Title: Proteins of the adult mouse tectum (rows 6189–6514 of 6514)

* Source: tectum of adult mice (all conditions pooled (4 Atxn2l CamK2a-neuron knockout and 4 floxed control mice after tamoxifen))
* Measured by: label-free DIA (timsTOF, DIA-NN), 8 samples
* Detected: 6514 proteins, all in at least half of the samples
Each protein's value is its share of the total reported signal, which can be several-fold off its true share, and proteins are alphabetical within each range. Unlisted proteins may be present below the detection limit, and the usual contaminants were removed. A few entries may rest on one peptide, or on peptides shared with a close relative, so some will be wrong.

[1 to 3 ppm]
* ABCA3
* ABCC5
* ABTB2
* ACACB
* ACTR8
* ACVR1B
* ADAM17
* AGPAT1
* AHCTF1
* AKAP6
* ANKRD13C
* APPBP2
* ARHGAP10
* ARHGAP42
* ASCC2
* At5g03795, Probable glycosyltransferase At5g03795 from Arabidopsis thaliana
* ATXN7L3
* BBS4
* BBS5
* BNIP3L
* BRPF1
* BTRC
* C1orf216, Chromosome 1 open reading frame 216 from Mustela putorius
* C2orf49
* C3orf18
* C4A
* CA7
* CABP1
* CACNA1D
* CACTIN
* CASP2
* CASP7
* CBFA2T2
* CBX8
* CCS
* CDAN1
* CDC42EP2
* CDH7
* CDH9
* CDK2AP1
* CHD6
* CHML
* CHRM4
* CHST1
* CIAO2A
* CLK3
* CNOT8
* COG6
* CREBRF
* CROT
* CRY2
* CSNK1G1
* CTSF
* CYB5R2
* DAZAP2
* DCAF13
* DDC
* DDX18
* DDX52
* DDX59
* DHX40
* DICER1
* DNAJC17
* DPP4
* DR1
* DUS2
* DUSP12
* E2F4
* ECHDC3
* EHMT1
* EMC9
* EOGT
* EPG5
* EPM2A
* ERCC3
* EXD2
* EZH1
* FAM118B, Protein FAM118B from Vicugna pacos
* Fam131a, Family with sequence similarity 131, member A from Cricetulus griseus
* FAM193A, Protein FAM193A isoform X8 from Tursiops truncatus
* FBXL18
* FBXO21
* FBXO7
* FGD2
* FGD5
* FKBP11
* FLRT1
* FMNL3
* FMO5
* FNBP4
* FOXP2
* FSTL1
* FZD1
* GALNT18
* GALT
* GAN
* GATAD1
* GDF11
* GLE1
* GLYCTK
* GNPTAB
* GRB14
* GRIN2C
* GTPBP10
* HAT1
* HINT2
* ICAM5
* IGHMBP2
* INTS2
* INTS5
* IRS1
* ISG20L2
* ITGB4
* JADE2
* JMJD1C
* JPH4
* JUN
* KANSL3
* KCND1
* KCTD15
* KCTD17
* KCTD5
* KDM5A
* KDM5C
* KLC3
* KLHL20
* KLHL9
* LBH
* LDB3
* LENG8
* LGALS3
* LIAS
* LIN37
* LSG1
* MAGED1
* MAU2
* MBOAT7
* MCM3AP
* MDN1
* MED12
* MED23
* MED25
* MED31
* MEF2C
* MEST
* MSL3
* MYO5C
* NAALAD2
* NAV2
* NBEAL1
* NDE1
* NDUFAF5
* NEK6
* NELFA
* NFATC1
* NHLRC3
* NME7
* NOTCH2
* NSD3
* NTN1
* NUBP1
* NUDT16L1
* NXT1
* NXT2
* OARD1
* ODAD4
* OTX2
* PAK6
* PCMTD2
* PDE7B
* PDGFRB
* PDLIM2
* PDLIM3
* PEX13
* PFKFB4
* PIAS2
* PIGN
* PKNOX1
* PLA2G12A
* PLEKHH3
* PLEKHM3
* POLD2
* POLR3E
* PPP1R3E
* PPP6R1
* PRDM10
* PRKDC
* PROX1
* PRR36
* PSMB8
* PTCHD1
* PTK7
* PTPN13
* PTPRC
* PUM3
* RAB40C
* RASSF8
* RBM42
* RC3H2
* RERE
* RIF1
* RIOX1
* RPGRIP1L
* RPL39L
* RPP30
* RRAGA
* RRP12
* RSBN1
* RSBN1L
* RSPH9
* RTL6
* RWDD4
* RYBP
* SAMD8
* SAP130
* SAP30BP
* SARS2
* SCN9A
* SCO2
* SCUBE1
* SEMA3F
* SERPINF1
* SERPINF2
* SET
* SF3B5
* SGCB
* SGSM3
* SH3BP4
* SHB
* SIL1
* SLC30A5
* SLC36A4
* SLC7A8
* SLIT3
* SMARCAD1
* SMC5
* SMG5
* SOX9
* SRA1
* SRBD1
* SSNA1
* SSX2IP
* STAT2
* SUFU
* SYDE1
* TADA1
* TAF2
* TDP1
* TFDP1
* THOC6
* TLK1
* TMEM248, Transmembrane protein 248 from Crocodylus porosus
* TMEM67
* TOGARAM1
* TOR1AIP1
* TOR1AIP2
* TOX
* TRAF6
* TRHDE
* TRIM66
* TRIOBP
* TRPC3
* TSR2
* TTC14
* TTC19
* TUBB1
* TYW5
* UBE2A
* UBE2D1
* UBE2W
* UCK2
* UEVLD
* UXT
* VIRMA
* WAPL
* WIZ
* WNT5A
* WWC2
* YEATS2
* ZC3H10
* ZC3H11A
* ZC3H12C
* ZDHHC21
* ZFAND5
* ZFR2
* ZHX2
* ZNF346
* ZNF668
* ZYX

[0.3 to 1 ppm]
* ACTB
* ACVR2A
* ARHGEF25
* CEP120
* DDX56
* DGCR2
* DHRS3
* DUT
* EDRF1
* FMO2
* FNIP1
* FRMD6
* GSE1
* GXYLT1
* INTS10
* LRRK2
* MPDU1
* MTF2
* NCAPD3
* NSD1
* PDCD11
* PEX6
* POC5
* RBMX2
* RBPMS2
* RCBTB2
* RFX1
* RGS19
* SH3RF3
* SLC35E1
* SLC36A2
* SRCAP
* TAF13
* TNFAIP3
* TSEN15
* UFSP1
* UNC79